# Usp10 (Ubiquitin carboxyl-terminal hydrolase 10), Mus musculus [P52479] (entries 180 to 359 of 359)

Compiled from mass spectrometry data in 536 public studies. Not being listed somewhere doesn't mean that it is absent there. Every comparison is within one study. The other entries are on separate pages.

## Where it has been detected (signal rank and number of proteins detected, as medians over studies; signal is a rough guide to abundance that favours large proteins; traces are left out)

nucleus pulposus: rank 2400 of 4300 (1 study)
striatum: rank 3000 of 6500 (5 studies, 2100 to 4200)
hippocampus: rank 2900 of 5700 (18 studies, middle half 2500 to 3000)
full-grown oocytes: rank 2500 of 4200 (1 study)
colon (Mus musculus with Citrobacter rodentium): rank 2600 of 4700 (1 study)
lung fibroblasts: rank 3200 of 7100 (1 study)
liver endothelial cells: rank 2500 of 4100 (1 study)
forebrain: rank 3300 of 7600 (1 study)
AML cells: rank 2900 of 5600 (1 study)
cortical cultures (Mus musculus with Human alphaherpesvirus 1): rank 2500 of 4100 (1 study)
cecum: rank 2500 of 4200 (1 study)
gonadal white adipocytes: rank 3400 of 7600 (1 study)
cortical cultures: rank 2500 of 4200 (1 study)
naive CD8+ T cells: rank 2700 of 4700 (2 studies, 2700 to 2800)
cortex: rank 3300 of 6700 (1 study)
pericytes: rank 2800 of 5000 (1 study)
microglia: rank 3100 of 6100 (8 studies, middle half 2700 to 4100)
Paneth cells (Mus musculus with Salmonella enterica): rank 2700 of 4600 (1 study)
bone marrow monocytes: rank 2600 of 4100 (1 study)
dentate gyrus granule cell layer: rank 2500 of 3700 (1 study)
Hoxb8-derived macrophages: rank 2900 of 5100 (2 studies, 1800 to 4000)
cerebellum: rank 3200 of 6300 (6 studies, 1900 to 4200)
thoracic aorta: rank 3700 of 7900 (1 study)
lung: rank 3400 of 6600 (11 studies, middle half 2800 to 3500)
left atrium: rank 3000 of 5300 (2 studies, 2800 to 3200)
forearm bone: rank 3300 of 6400 (1 study)
liver sinusoidal endothelial cells: rank 3300 of 6500 (1 study)
subcutaneous white adipose tissue: rank 3500 of 7100 (2 studies, 2900 to 4000)
visceral adipose tissue: rank 3300 of 6300 (2 studies, 2400 to 4200)
brainstem: rank 2900 of 5000 (2 studies, 2200 to 3700)
GT1-7 cells: rank 2700 of 4200 (1 study)
frontal cortex: rank 3100 of 5400 (2 studies, 2200 to 4000)
prefrontal cortex: rank 3200 of 5600 (4 studies, 2500 to 3900)
right atrium: rank 3200 of 5500 (2 studies, 2900 to 3500)
natural killer cells: rank 2900 of 4600 (2 studies, 2700 to 3100)
subcutaneous adipose tissue: rank 4100 of 8700 (1 study)
epididymal white adipose tissue: rank 3500 of 6200 (3 studies, 3100 to 4300)
spleen B cells: rank 3500 of 5900 (2 studies, 3300 to 3600)
olfactory bulb: rank 3200 of 5200 (2 studies, 2300 to 4200)
kidney glomerulus: rank 4300 of 8800 (1 study)
γδT17 cells: rank 3600 of 6100 (1 study)
spinal cord: rank 3400 of 5400 (2 studies, 2300 to 4600)
round spermatids: rank 3900 of 7000 (1 study)
cultured microglia: rank 3900 of 7000 (1 study)
sciatic nerve: rank 4000 of 7100 (2 studies, 3800 to 4100)
spermatogonia: rank 4000 of 7300 (1 study)
pelvis: rank 3700 of 6100 (1 study)
preosteoclasts: rank 3500 of 5600 (1 study)
femur: rank 3800 of 6200 (1 study)
bone marrow inflammatory monocytes: rank 3900 of 6700 (1 study)
brain endothelial cells: rank 3600 of 5500 (3 studies, 2100 to 4100)
marginal zone B cells: rank 3400 of 4900 (1 study)
splenic marginal zone B cells: rank 3400 of 4900 (1 study)
blood myeloid cells: rank 4000 of 6000 (1 study)
mast cells: rank 4200 of 6600 (1 study)
astrocytes: rank 4300 of 6800 (2 studies, 3800 to 4900)
spermatocytes: rank 4600 of 7000 (1 study)

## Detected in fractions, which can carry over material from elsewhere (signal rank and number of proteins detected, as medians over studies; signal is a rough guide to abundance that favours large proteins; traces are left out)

J774 macrophages, light membranes: rank 430 of 3100 (1 study)
pluripotent stem cells, chromatin: rank 670 of 5600 (1 study)
frontal cortex, synaptosomes: rank 540 of 3000 (1 study)
embryonic stem cells, cytosol: rank 660 of 3300 (1 study)
liver, post-nuclear supernatant: rank 750 of 3800 (1 study)
neocortex, polysomes: rank 580 of 2000 (1 study)
embryonic stem cells, nucleus: rank 1000 of 5400 (2 studies, 800 to 1300)
embryonic stem cells, nuclear extract: rank 790 of 2700 (1 study)
heart left ventricle, soluble fraction: rank 970 of 3800 (1 study)
embryonic stem cells, mitotic chromosomes: rank 880 of 3100 (1 study)
stem cells, chromatin: rank 1100 of 4300 (1 study)
liver, nuclear extract: rank 1500 of 6500 (1 study)
mesothelial cells, cytosol: rank 1200 of 4200 (1 study)
retina, membranes: rank 1200 of 4200 (1 study)
C2C12 cells, nucleus: rank 1500 of 5800 (1 study)
cerebral cortex, cytosol: rank 1900 of 8200 (1 study)
bone marrow, cytoplasm: rank 1900 of 7300 (1 study)
liver, cytoplasm: rank 1800 of 6600 (1 study)
hippocampus, cytosol: rank 2100 of 7800 (1 study)
kidney, nuclear extract: rank 2100 of 7200 (1 study)

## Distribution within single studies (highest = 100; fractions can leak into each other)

liver 100, kidney 72, brain 41
blastocyst 100, morula 93, 8-cell embryo 58, 4-cell embryo 25, down to MII oocytes 12
BV-2 cells 100, cultured microglia 51, microglia 48
liver 100, kidney 82, brain 48
liver 100, kidney 87, spleen 78, stomach 77, down to heart 30
paw skin 100, dorsal root ganglion 87, dorsal spinal cord 47, sciatic nerve 31
fractions of neural stem cells: cytosol 100, whole 66, nucleus 25
fractions of 4T1 cells: large extracellular vesicles 100, small extracellular vesicles 62, blebbisomes 50, 2800 g pellet 46

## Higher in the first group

mouse oocytes and preimplantation embryos | 8-cell embryo vs 4-cell embryo | 2.3-fold (n=3)
primary B cells from mouse lymph nodes, activated in culture | LPS + IL-4 stimulation vs naive | 2.3-fold (n=3)
primary B cells from mouse lymph nodes | activated vs naive | 2.1-fold (n=3)
CD19+ B cells sorted from lymph nodes of adult C57BL/6 mice | LPS and IL-4 (24 h) vs naive | 2.1-fold (n=3)
splenic CD23+ B cells from mice, purified and stimulated in vitro | TLR9 ligand added vs none, in wild-type B cells stimulated with anti-IgM and anti-CD40 | 1.4-fold (n=4)
splenic CD23+ B cells from mice, purified and stimulated in vitro | TLR9 ligand added vs none, in Rock1 knockout B cells stimulated with anti-IgM and anti-CD40 | 1.3-fold (n=4)
B cells purified from lymph nodes of adult C57BL/6 mice | anti-CD40 + IL-4 (40 h) vs naive | 1.9-fold (n=3)
B cells purified from lymph nodes of adult C57BL/6 mice | anti-IgM (40 h) vs naive | 2.2-fold (n=3)
B cells purified from lymph nodes of adult C57BL/6 mice | anti-IgM + anti-CD40 (40 h) vs naive | 2.4-fold (n=3)
B cells purified from lymph nodes of adult C57BL/6 mice | anti-IgM + anti-CD40 + IL-4 (40 h) vs naive | 2.5-fold (n=3)
B cells purified from lymph nodes of adult C57BL/6 mice | anti-IgM + IL-4 (40 h) vs naive | 2.2-fold (n=3)
blastocysts from C57BL/6J female x PWK/PhJ male mice, cultured in vitro from 8-cell embryos vs full-grown oocytes of C57BL/6J female mice | blastocyst vs full-grown oocyte | quantified only in Blastocyst (n=2)
primary CD4+ T cells from mice transduced with an empty vector | CD3/CD28 activation for 48 h vs non-stimulated, empty vector | 1.5-fold (n=4)
CD8+ T cells from wild-type mice | CD3/CD28 stimulation for 48 h vs not stimulated, Foxk1 knockout | 2.3-fold (n=4)
female 1.8 XX mouse embryonic stem cells | Klhl13 and Dusp9 heterozygous deletion vs XX wild type | 1.6-fold (n=6)
oocyte-like cells (mini-oocytes) induced in culture from mouse embryonic stem cells vs fully grown oocytes collected from ovaries of mice | 4F mini-oocytes (day 21) vs in vivo fully grown oocytes | 2.1-fold (n=3)
oocyte-like cells (mini-oocytes) induced in culture from mouse embryonic stem cells vs fully grown oocytes collected from ovaries of mice | 8F mini-oocytes (day 21) vs in vivo fully grown oocytes | 2.4-fold (n=3)
mouse oocytes and preimplantation embryos | morula vs 8-cell embryo | 1.6-fold (n=3)
naive CD4+ T cells purified from spleens of mice | 24 h activation with anti-CD3/CD28 vs resting, young mice | 2.1-fold (n=3)
oocytes isolated from mouse ovaries | postnatal day 5 vs day 2 | 1.6-fold (n=6)
sorted blood reticulocytes of mice | Maea conditional knockout vs wild type | 1.4-fold (n=3)
sorted blood reticulocytes of mice | Ube2h conditional knockout vs wild type | 1.6-fold (n=3)
sorted blood reticulocytes of mice | Ypel5 conditional knockout vs wild type | 1.3-fold (n=3)
sorted blood reticulocytes of mice | Ube2h conditional knockout (Vav1-Cre) vs wild type | 1.6-fold (n=3)
sorted blood reticulocytes of mice | Maea conditional knockout (Vav1-Cre) vs wild type | 1.8-fold (n=2)
subcutaneous white adipose tissue of male C57BL/6J mice | cold (5 °C) vs thermoneutral (30 °C), 3 weeks | 2.2-fold (n=5)

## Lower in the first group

splenic follicular B cells from mice, sorted and activated in culture with anti-IgM and IL-4 for 24 h | Myc knockout vs control | 1.5-fold (n=3)
brain of C57BL/6J mice | 4 weeks vs 1 week of age | 1.8-fold (n=9)
C2C12 mouse myotubes | sorafenib vs DMSO | 1.5-fold (n=3)
cultured mouse cells with mutant ZNG1 vs cultured mouse cells with wild-type ZNG1 | ZNG1 mutant vs wild type, both with Beng50 | 1.5-fold (n=4)
gastrocnemius muscle of adult male mice | COX10 knockout vs wild type | 1.6-fold (n=3)
neutrophils differentiated from mouse Hoxb8 cells for 4 days vs mouse Hoxb8 cell-derived progenitors, before differentiation | day 4 neutrophils vs day 0 progenitors, control cells | 6-fold (n=3)
kidney of adult mice | unilateral ureteral obstruction vs sham operation | 2.3-fold (n=5)
liver of C57BL/6N-background mice | Apc/Smad4 intestinal cancer cachexia vs wild-type littermates, males | 2.2-fold (n=2)
liver of mice | liver-specific Lonp1 knockout vs wild type | 1.7-fold (n=3)
mouse embryonic fibroblast (MEF) cells | osmotic stress (sucrose 450 mosm/L, 24 h) vs control medium, both mock transfected | 1.6-fold (n=5)
mouse embryonic fibroblast (MEF) cells | osmotic stress (sucrose 450 mosm/L, 24 h) vs control medium, both Bpgm knockdown | 1.6-fold (n=5)
oocytes isolated from mouse ovaries | postnatal day 15 vs day 10 | 2-fold (n=6)

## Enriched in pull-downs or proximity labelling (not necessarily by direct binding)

biotin-poly-dG (15-mer) pull-downs from brain lysate of 16-week-old C57BL/6J mice vs biotin-poly-dA (15-mer) pull-downs from brain lysate of 16-week-old C57BL/6J mice | poly-dG pull-down vs poly-dA pull-down | 79-fold (n=2)
RNA-bound peptides from brain cells of 12-week-old wild-type and R6/2 Huntington's disease model mice | UV cross-linked vs non-cross-linked, wild type | quantified only in WT UV (n=5)
RNA-bound peptides from brain cells of 12-week-old wild-type and R6/2 Huntington's disease model mice | UV cross-linked vs non-cross-linked, R6/2 model | quantified only in HD UV (n=5)
cerebral cortex of E18.5 mouse embryos | anti-Menin pull-down vs control IgG pull-down | 6.2-fold (n=2)
anti-FLAG pull-downs from Eif4a2-knockout mouse embryonic stem cells | FLAG-Eif4a2 isoform 1 pull-down vs empty FLAG vector | 110-fold (n=3)
chromatin immunoprecipitates from formaldehyde-crosslinked liver of C57BL/6N mice | BMAL1 pull-down vs IgG control, ZT7 | 3.3-fold (n=4)
co-immunoprecipitations from mouse N2A cells expressing HA-tagged human SFPQ variants or empty vector | wild-type SFPQ pull-down vs empty vector | 4.9-fold (n=4)
co-immunoprecipitations from mouse N2A cells expressing HA-tagged human SFPQ variants or empty vector | altSFPQ pull-down vs empty vector | 5.1-fold (n=4)
co-immunoprecipitations from mouse N2A cells expressing HA-tagged human SFPQ variants or empty vector | NLS-truncated SFPQ pull-down vs empty vector | 4.8-fold (n=4)
co-immunoprecipitations from mouse N2A cells expressing HA-tagged human SFPQ variants or empty vector | wild-type SFPQ pull-down vs empty vector, both under oxidative stress | 4-fold (n=4); this study has 2 more such comparisons
streptavidin pull-downs of APEX2-biotinylated proteins from the substantia nigra pars compacta of adult mice with Anxa1-Cre-targeted dopamine neurons | Anxa1-Cre APEX2 pull-down vs Cre-negative control, Lrrk2 G2019S vehicle | 4.9-fold (n=3)

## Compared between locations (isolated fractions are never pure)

Mus musculus | GFP-positive interneurons vs GFP-negative cells, both sham | 6.7-fold higher (n=6)
Mus musculus | dorsal spinal cord vs dorsal root ganglia | 1.8-fold lower (n=6)
Mus musculus | kidney vs brain | 1.7-fold higher (n=2)
Mus musculus nuclear extract | kidney vs liver, ZT4 | 1.6-fold lower (n=3)
Mus musculus nuclear extract | kidney vs liver, ZT7 | 1.8-fold lower (n=3)
Mus musculus | liver vs brain | 2.4-fold higher (n=2)
Mus musculus | liver vs brain | 2.1-fold higher (n=2)
Mus musculus nuclear extract | lung vs liver, ZT7 | 5.7-fold lower (n=3)
Mus musculus nuclear extract | lung vs liver, ZT10 | 3.2-fold lower (n=3)
mouse neural stem cells | nucleus vs whole cell input | 2.6-fold lower (n=4)
mouse neural stem cells | nucleus vs cytosol | 3.9-fold lower (n=4)
Mus musculus | preCFU-E vs preMegE, both wild type | 1.7-fold higher (n=3)
Mus musculus | outer nuclear layer vs photoreceptor segments, in control mice | 2.2-fold lower (n=6)
Mus musculus T-cell blasts | TIS vs parental cell lysate | quantified only in CD8 T cells (n=3)
Mus musculus T-cell blasts | exosomes vs parental cell lysate | 3.6-fold lower (n=3)

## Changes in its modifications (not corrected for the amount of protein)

S208 phosphorylation (P52479): mouse Ba/F3 pro-B cells expressing JAK2 | JAK2 V617F vs wild-type JAK2, both untreated | 2.7-fold higher (n=4)
S208 phosphorylation (P52479): mouse Ba/F3 pro-B cells expressing JAK2 | EPO vs untreated, wild-type JAK2 | 2.3-fold higher (n=4)
S208 phosphorylation (P52479): mouse Ba/F3 pro-B cells expressing JAK2 | ruxolitinib and EPO vs EPO alone, wild-type JAK2 | 1.9-fold lower (n=4)
S208 phosphorylation (P52479): mouse Ba/F3 pro-B cells expressing JAK2 V617F | MEK inhibitor vs DMSO | 2.1-fold lower (n=4)
S208 phosphorylation (P52479): mouse NIH3T3 cell clones stably expressing human Erk1 | BVD-523 vs no inhibitor, Erk1 R84S, day 3 | 4.1-fold higher (n=3)
S223 phosphorylation (P52479): mouse 3T3-L1 adipocytes differentiated in culture | insulin (100 nM, 10 min) vs no insulin, in control cells | quantified only in control insulin (n=6)
S223 phosphorylation (P52479): mouse 3T3-L1 adipocytes differentiated in culture | insulin (100 nM, 10 min) vs no insulin, in dexamethasone-treated cells | quantified only in dex insulin (n=4)
S223 phosphorylation (P52479): mouse 3T3-L1 adipocytes differentiated in culture | insulin (100 nM, 10 min) vs no insulin, in MPQ-treated cells | quantified only in MPQ insulin (n=4)
S223 phosphorylation (P52479): mouse 3T3-L1 adipocytes differentiated in culture | TNF vs untreated, both insulin-stimulated | 1.6-fold lower (n=4)
S223 phosphorylation (P52479): mouse 3T3-L1 adipocytes differentiated in culture | antimycin A vs untreated, both insulin-stimulated | 1.9-fold lower (n=4)
S223 phosphorylation (P52479): mouse Ba/F3 pro-B cells expressing JAK2 | JAK2 V617F vs wild-type JAK2, both untreated | 3.8-fold higher (n=4)
S223 phosphorylation (P52479): mouse Ba/F3 pro-B cells expressing JAK2 | EPO vs untreated, wild-type JAK2 | 3.5-fold higher (n=4)
S223 phosphorylation (P52479): mouse Ba/F3 pro-B cells expressing JAK2 | ruxolitinib and EPO vs EPO alone, wild-type JAK2 | 3.6-fold lower (n=4)
S223 phosphorylation (P52479): mouse Ba/F3 pro-B cells expressing JAK2 V617F | MEK inhibitor vs DMSO | 3.4-fold lower (n=4)
S223 phosphorylation (P52479): Erk1-knockout, Erk2-null mouse embryonic stem cells expressing analogue-sensitive Erk2 Q103A and inducible cRAF-ErT2 | 4OHT induction of cRAF-ErT2 (2 h) vs non-induced, both with DMSO | 2-fold higher (n=3)
S223 phosphorylation (P52479): Erk1-knockout, Erk2-null mouse embryonic stem cells expressing analogue-sensitive Erk2 Q103A and inducible cRAF-ErT2 | 1-NM-PP1 vs DMSO pretreatment, both with 4OHT induction | 1.4-fold lower (n=3)
S359 phosphorylation (P52479): mouse 3T3-L1 adipocytes differentiated in culture | dexamethasone vs untreated, both insulin-stimulated | 1.5-fold lower (n=4)
S359 phosphorylation (P52479): mouse Ba/F3 pro-B cells expressing JAK2 | JAK2 V617F vs wild-type JAK2, both untreated | 1.6-fold lower (n=4)
S359 phosphorylation (P52479): mouse Ba/F3 pro-B cells expressing JAK2 | EPO vs untreated, wild-type JAK2 | 1.6-fold lower (n=4)
S359 phosphorylation (P52479): mouse Ba/F3 cells expressing FLT3-ITD with the insertion in the juxtamembrane domain | quizartinib (24 h) vs untreated | 2.1-fold lower (n=4)
S364 phosphorylation (P52479): mouse 3T3-L1 adipocytes differentiated in culture | insulin (100 nM, 10 min) vs no insulin, in control cells | 5.6-fold higher (n=6)
S364 phosphorylation (P52479): Erk1-knockout, Erk2-null mouse embryonic stem cells expressing analogue-sensitive Erk2 Q103A and inducible cRAF-ErT2 | 4OHT induction of cRAF-ErT2 (2 h) vs non-induced, both with DMSO | 2.1-fold higher (n=3)
S364 phosphorylation (P52479): Erk1-knockout, Erk2-null mouse embryonic stem cells expressing analogue-sensitive Erk2 Q103A and inducible cRAF-ErT2 | 1-NM-PP1 vs DMSO pretreatment, both with 4OHT induction | 2.1-fold lower (n=3)
S368 phosphorylation (P52479): mouse 3T3-L1 adipocytes differentiated in culture | insulin (100 nM, 10 min) vs no insulin, in control cells | 8.2-fold higher (n=6)
S368 phosphorylation (P52479): mouse 3T3-L1 adipocytes differentiated in culture | TNF vs untreated, both insulin-stimulated | 2.5-fold lower (n=4)
S368 phosphorylation (P52479): mouse 3T3-L1 adipocytes differentiated in culture | antimycin A vs untreated, both insulin-stimulated | 3-fold lower (n=4)
S541 phosphorylation (P52479): mouse Ba/F3 pro-B cells expressing JAK2 | EPO vs untreated, wild-type JAK2 | 2.1-fold higher (n=4)
S541 phosphorylation (P52479): mouse Ba/F3 pro-B cells expressing JAK2 V617F | Ybx1 shRNA knockdown vs non-targeting shRNA | 1.8-fold lower (n=4)
S712 phosphorylation (P52479): ULK1/ULK2 double knockout mouse embryonic fibroblasts | HBSS starvation (1 h) vs fed DMEM, in ULK1-re-expressing cells | 1.5-fold higher (n=5)
S712 phosphorylation (P52479): Erk1-knockout, Erk2-null mouse embryonic stem cells expressing analogue-sensitive Erk2 Q103A and inducible cRAF-ErT2 | 4OHT induction of cRAF-ErT2 (2 h) vs non-induced, both with DMSO | 2-fold higher (n=3)